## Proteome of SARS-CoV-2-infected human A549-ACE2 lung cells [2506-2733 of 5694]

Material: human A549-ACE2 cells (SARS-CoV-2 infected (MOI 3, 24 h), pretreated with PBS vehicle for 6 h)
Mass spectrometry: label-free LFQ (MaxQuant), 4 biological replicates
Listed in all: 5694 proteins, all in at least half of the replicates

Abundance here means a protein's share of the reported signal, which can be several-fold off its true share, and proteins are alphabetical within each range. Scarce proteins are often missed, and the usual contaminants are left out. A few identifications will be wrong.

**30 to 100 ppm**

| gene name | protein name |
| --- | --- |
| ABHD11 | sn-1-specific diacylglycerol lipase ABHD11 |
| ACAD9 | Complex I assembly factor ACAD9, mitochondrial |
| ACSL4 | Long-chain-fatty-acid--CoA ligase 4 |
| ACTR1B | Beta-centractin |
| ADAM9 | Disintegrin and metalloproteinase domain-containing protein 9 |
| ADCY9 | Adenylate cyclase type 9 |
| ADD1 | Alpha-adducin |
| AK6 | Adenylate kinase isoenzyme 6 |
| AKT2 | RAC-beta serine/threonine-protein kinase |
| ALDH3B1 | Aldehyde dehydrogenase family 3 member B1 |
| ANAPC1 | Anaphase-promoting complex subunit 1 |
| ARFGAP2 | ADP-ribosylation factor GTPase-activating protein 2 |
| ARGLU1 | Arginine and glutamate-rich protein 1 |
| ARHGAP17 | Rho GTPase-activating protein 17 |
| ARPC5L | Actin-related protein 2/3 complex subunit 5-like protein |
| ARSL | Arylsulfatase L |
| ASB9 | Ankyrin repeat and SOCS box protein 9 |
| ATP6V1C1 | V-type proton ATPase subunit C 1 |
| BET1 | BET1 homolog |
| BRCC3 | Lys-63-specific deubiquitinase BRCC36 |
| BUD23 | 18S rRNA (guanine-N(7))-methyltransferase |
| C2CD3 | C2 domain-containing protein 3 |
| CAB39 | Calcium-binding protein 39 |
| CCDC158 | Coiled-coil domain-containing protein 158 |
| CD109 | CD109 antigen |
| CD46 | Membrane cofactor protein |
| CDC42BPB | Serine/threonine-protein kinase MRCK beta |
| CETN2 | Centrin-2 |
| CHMP1A | Charged multivesicular body protein 1a |
| CIRBP | Cold-inducible RNA-binding protein |
| CISD2 | CDGSH iron-sulfur domain-containing protein 2 |
| CNOT1 | CCR4-NOT transcription complex subunit 1 |
| COMMD5 | COMM domain-containing protein 5 |
| COQ8B | Atypical kinase COQ8B, mitochondrial |
| CPSF2 | Cleavage and polyadenylation specificity factor subunit 2 |
| CSK | Tyrosine-protein kinase CSK |
| CTR9 | RNA polymerase-associated protein CTR9 homolog |
| CUTC | Copper homeostasis protein cutC homolog |
| DDX52 | Probable ATP-dependent RNA helicase DDX52 |
| DEGS1 | Sphingolipid delta(4)-desaturase DES1 |
| DHFR | Dihydrofolate reductase |
| DHX30 | ATP-dependent RNA helicase DHX30 |
| DHX36 | ATP-dependent DNA/RNA helicase DHX36 |
| DIDO1 | Death-inducer obliterator 1 |
| DMD | Dystrophin |
| DNAAF5 | Dynein axonemal assembly factor 5 |
| DNAJB6 | DnaJ homolog subfamily B member 6 |
| DNAJC10 | DnaJ homolog subfamily C member 10 |
| DPY19L1 | Protein C-mannosyl-transferase DPY19L1 |
| DTX2 | Probable E3 ubiquitin-protein ligase DTX2 |
| DUSP23 | Dual specificity protein phosphatase 23 |
| EIF1AD | Probable RNA-binding protein EIF1AD |
| ELP1 | Elongator complex protein 1 |
| ERAL1 | GTPase Era, mitochondrial |
| ERLIN1 | Erlin-1 |
| ESF1 | ESF1 homolog |
| EXOSC5 | Exosome complex component RRP46 |
| FASTKD2 | FAST kinase domain-containing protein 2, mitochondrial |
| FBXO22 | F-box only protein 22 |
| FCHO2 | F-BAR domain only protein 2 |
| FLYWCH2 | FLYWCH family member 2 |
| FOXK1 | Forkhead box protein K1 |
| FXR2 | RNA-binding protein FXR2 |
| GALNT7 | N-acetylgalactosaminyltransferase 7 |
| GATM | Glycine amidinotransferase, mitochondrial |
| GINS2 | DNA replication complex GINS protein PSF2 |
| GINS4 | DNA replication complex GINS protein SLD5 |
| GMPPA | Mannose-1-phosphate guanylyltransferase regulatory subunit alpha |
| GNAI3 | Guanine nucleotide-binding protein G(i) subunit alpha-3 |
| GOLGA2 | Golgin subfamily A member 2 |
| GOSR1 | Golgi SNAP receptor complex member 1 |
| GSK3B | Glycogen synthase kinase-3 beta |
| GSTZ1 | Maleylacetoacetate isomerase |
| GTF2E1 | General transcription factor IIE subunit 1 |
| GTF2F1 | General transcription factor IIF subunit 1 |
| GTF2F2 | General transcription factor IIF subunit 2 |
| HMG20A | High mobility group protein 20A |
| HSPA14 | Heat shock 70 kDa protein 14 |
| ILVBL | 2-hydroxyacyl-CoA lyase 2 |
| ITPR3 | Inositol 1,4,5-trisphosphate-gated calcium channel ITPR3 |
| LAMC1 | Laminin subunit gamma-1 |
| LEMD2 | LEM domain-containing protein 2 |
| LGALS8 | Galectin-8 |
| LIMD1 | LIM domain-containing protein 1 |
| LIMS1 | LIM and senescent cell antigen-like-containing domain protein 1 |
| LPCAT1 | Lysophosphatidylcholine acyltransferase 1 |
| LRBA | Lipopolysaccharide-responsive and beige-like anchor protein |
| LRPAP1 | Alpha-2-macroglobulin receptor-associated protein |
| LSM3 | U6 snRNA-associated Sm-like protein LSm3 |
| MACF1 | Microtubule-actin cross-linking factor 1, isoforms 1/2/3/4/5 |
| MAIP1 | m-AAA protease-interacting protein 1, mitochondrial |
| MARCKSL1 | MARCKS-related protein |
| MARK2 | Serine/threonine-protein kinase MARK2 |
| MBOAT7 | Membrane-bound acylglycerophosphatidylinositol O-acyltransferase MBOAT7 |
| MCMBP | Mini-chromosome maintenance complex-binding protein |
| MIPEP | Mitochondrial intermediate peptidase |
| MMAB | Corrinoid adenosyltransferase MMAB |
| MPI | Mannose-6-phosphate isomerase |
| MRM1 | rRNA methyltransferase 1, mitochondrial |
| MRPL16 | Large ribosomal subunit protein uL16m |
| MRPL23 | Large ribosomal subunit protein uL23m |
| MRPL24 | Large ribosomal subunit protein uL24m |
| MRPL30 | Large ribosomal subunit protein uL30m |
| MRPL32 | Large ribosomal subunit protein bL32m |
| MRPL45 | Large ribosomal subunit protein mL45 |
| MRPL48 | Large ribosomal subunit protein mL48 |
| MRPL58 | Large ribosomal subunit protein mL62 |
| MRPS17 | Small ribosomal subunit protein uS17m |
| MRPS18B | Small ribosomal subunit protein mS40 |
| MRPS24 | Small ribosomal subunit protein uS3m |
| MRPS25 | Small ribosomal subunit protein mS25 |
| MRPS9 | Small ribosomal subunit protein uS9m |
| MTHFS | 5-formyltetrahydrofolate cyclo-ligase |
| MTIF3 | Translation initiation factor IF-3, mitochondrial |
| NAA20 | N-alpha-acetyltransferase 20 |
| NCAPH2 | Condensin-2 complex subunit H2 |
| NDUFA10 | NADH dehydrogenase [ubiquinone] 1 alpha subcomplex subunit 10, mitochondrial |
| NDUFA2 | NADH dehydrogenase [ubiquinone] 1 alpha subcomplex subunit 2 |
| NDUFB7 | NADH dehydrogenase [ubiquinone] 1 beta subcomplex subunit 7 |
| NDUFS5 | NADH dehydrogenase [ubiquinone] iron-sulfur protein 5 |
| NFS1 | Cysteine desulfurase |
| NGDN | Neuroguidin |
| NIT1 | Deaminated glutathione amidase |
| NOL7 | U3 small nucleolar RNA-associated protein NOL7 |
| NRBP1 | Nuclear receptor-binding protein |
| NTMT1 | N-terminal Xaa-Pro-Lys N-methyltransferase 1 |
| NUDT9 | ADP-ribose pyrophosphatase, mitochondrial |
| NUP153 | Nuclear pore complex protein Nup153 |
| NUP160 | Nuclear pore complex protein Nup160 |
| NUP37 | Nucleoporin Nup37 |
| NUP50 | Nuclear pore complex protein Nup50 |
| NXF1 | Nuclear RNA export factor 1 |
| OXSR1 | Serine/threonine-protein kinase OSR1 |
| P4HA2 | Prolyl 4-hydroxylase subunit alpha-2 |
| PAF1 | RNA polymerase II-associated factor 1 homolog |
| PAIP2 | Polyadenylate-binding protein-interacting protein 2 |
| PCK2 | Phosphoenolpyruvate carboxykinase [GTP], mitochondrial |
| PCM1 | Pericentriolar material 1 protein |
| PCYT1A | Choline-phosphate cytidylyltransferase A |
| PEF1 | Peflin |
| PLOD1 | Procollagen-lysine,2-oxoglutarate 5-dioxygenase 1 |
| PLXNB2 | Plexin-B2 |
| POLR1A | DNA-directed RNA polymerase I subunit RPA1 |
| POLR1D | DNA-directed RNA polymerases I and III subunit RPAC2 |
| POLR2H | DNA-directed RNA polymerases I, II, and III subunit RPABC3 |
| POP1 | Ribonucleases P/MRP protein subunit POP1 |
| PPIH | Peptidyl-prolyl cis-trans isomerase H |
| PPP1R12A | Protein phosphatase 1 regulatory subunit 12A |
| PPP2R5D | Serine/threonine-protein phosphatase 2A 56 kDa regulatory subunit delta isoform |
| PPP3CA | Protein phosphatase 3 catalytic subunit alpha |
| PPP6C | Serine/threonine-protein phosphatase 6 catalytic subunit |
| PRKCA | Protein kinase C alpha type |
| PRRC1 | Protein PRRC1 |
| PUM2 | Pumilio homolog 2 |
| PYCR2 | Pyrroline-5-carboxylate reductase 2 |
| QRICH1 | Transcriptional regulator QRICH1 |
| QSOX2 | Sulfhydryl oxidase 2 |
| RAD21 | Double-strand-break repair protein rad21 homolog |
| RAD23A | UV excision repair protein RAD23 homolog A |
| RAP1GDS1 | Rap1 GTPase-GDP dissociation stimulator 1 |
| RAPH1 | Ras-associated and pleckstrin homology domains-containing protein 1 |
| RAVER1 | Ribonucleoprotein PTB-binding 1 |
| RBM22 | Pre-mRNA-splicing factor RBM22 |
| RBM24/RBM38 | RNA-binding protein 24 |
| RBM27 | RNA-binding protein 27 |
| RBM28 | RNA-binding protein 28 |
| RBM47 | RNA-binding protein 47 |
| RBPMS | RNA-binding protein with multiple splicing |
| RETREG3 | Reticulophagy regulator 3 |
| RFC4 | Replication factor C subunit 4 |
| RGS10 | Regulator of G-protein signaling 10 |
| RNASEH2C | Ribonuclease H2 subunit C |
| RNF40 | E3 ubiquitin-protein ligase BRE1B |
| RPS6KB1 | Ribosomal protein S6 kinase beta-1 |
| RRM2 | Ribonucleoside-diphosphate reductase subunit M2 |
| RRP15 | RRP15-like protein |
| RRP9 | U3 small nucleolar RNA-interacting protein 2 |
| SCLY | Selenocysteine lyase |
| SEL1L | Protein sel-1 homolog 1 |
| SERF2 | Small EDRK-rich factor 2 |
| SERPINB9 | Serpin B9 |
| SLC1A4 | Neutral amino acid transporter A |
| SLC20A1 | Sodium-dependent phosphate transporter 1 |
| SLC26A2 | Sulfate transporter |
| SLC27A2 | Long-chain fatty acid transport protein 2 |
| SLC35A2 | UDP-galactose translocator |
| SLC35A4 | SLC35A4 upstream open reading frame protein |
| SLC39A11 | Zinc transporter ZIP11 |
| SLC49A4 | Solute carrier family 49 member 4 |
| SLC4A1AP | Kanadaptin |
| SLC4A7 | Sodium bicarbonate cotransporter 3 |
| SLC7A6 | Y+L amino acid transporter 2 |
| SMARCD2 | SWI/SNF-related matrix-associated actin-dependent regulator of chromatin subfamily D member 2 |
| SPAG1 | Sperm-associated antigen 1 |
| SPECC1 | Cytospin-B |
| SPG21 | Maspardin |
| SRA1 | Steroid receptor RNA activator 1 |
| STRBP | Spermatid perinuclear RNA-binding protein |
| STX8 | Syntaxin-8 |
| SUPT4H1 | Transcription elongation factor SPT4 |
| TAP2 | Antigen peptide transporter 2 |
| TBC1D5 | TBC1 domain family member 5 |
| TIMMDC1 | Complex I assembly factor TIMMDC1, mitochondrial |
| TM4SF20 | Transmembrane 4 L6 family member 20 |
| TM9SF1 | Transmembrane 9 superfamily member 1 |
| TM9SF4 | Transmembrane 9 superfamily member 4 |
| TMBIM1 | Protein lifeguard 3 |
| TMED3 | Transmembrane emp24 domain-containing protein 3 |
| TMEM106B | Transmembrane protein 106B |
| TMT1B | Thiol S-methyltransferase TMT1B |
| TNFRSF10B | Tumor necrosis factor receptor superfamily member 10B |
| TOP2B | DNA topoisomerase 2-beta |
| TPP2 | Tripeptidyl-peptidase 2 |
| TPX2 | Targeting protein for Xklp2 |
| TRIP4 | Activating signal cointegrator 1 |
| TRMT1L | tRNA (guanine(27)-N(2))-dimethyltransferase |
| TSSC4 | U5 small nuclear ribonucleoprotein TSSC4 |
| UBE2H | Ubiquitin-conjugating enzyme E2 H |
| UNC13D | Protein unc-13 homolog D |
| USP10 | Ubiquitin carboxyl-terminal hydrolase 10 |
| UTP15 | U3 small nucleolar RNA-associated protein 15 homolog |
| VRK1 | Serine/threonine-protein kinase VRK1 |
| WASHC5 | WASH complex subunit 5 |
| WRN | Bifunctional 3'-5' exonuclease/ATP-dependent helicase WRN |
| XPO5 | Exportin-5 |
| YAP1 | Transcriptional coactivator YAP1 |
| YTHDF2 | YTH domain-containing family protein 2 |
| ZNF579 | Zinc finger protein 579 |